## ANKRD31 immunoprecipitation from juvenile mouse testis: wild type versus Ankrd31 knockout

ANKRD31 is an ankyrin-repeat protein that helps promote meiotic double-strand break formation and gathers strongly on the pseudoautosomal region, the small segment that the X and Y chromosomes share. Testis extracts from juvenile wild-type and Ankrd31 knockout mice were immunoprecipitated with two independent anti-ANKRD31 antibodies. Because the knockout lacks the bait, proteins it pulls down reflect antibody and bead background, while proteins enriched only in wild type are candidate ANKRD31 partners.

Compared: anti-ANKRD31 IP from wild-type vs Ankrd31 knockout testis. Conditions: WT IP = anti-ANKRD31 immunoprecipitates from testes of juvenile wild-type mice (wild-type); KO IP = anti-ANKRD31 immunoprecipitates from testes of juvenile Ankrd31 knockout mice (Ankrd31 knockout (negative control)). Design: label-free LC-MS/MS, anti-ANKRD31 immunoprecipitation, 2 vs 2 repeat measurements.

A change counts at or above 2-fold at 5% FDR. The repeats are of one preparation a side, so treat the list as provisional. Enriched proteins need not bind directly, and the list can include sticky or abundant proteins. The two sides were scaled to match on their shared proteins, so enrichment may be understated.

Of 15 proteins compared, 1 was enriched.

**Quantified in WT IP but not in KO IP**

| gene | protein | replicates detected |
| --- | --- | --- |
| Ankrd31 | Ankyrin repeat domain-containing protein 31 | 2/2 |

ANKRD31 itself was detected only in the wild-type pull-downs, which confirms that the immunoprecipitation captures the bait. Each condition has two technical replicates rather than separate animals, so variation between individuals is not captured.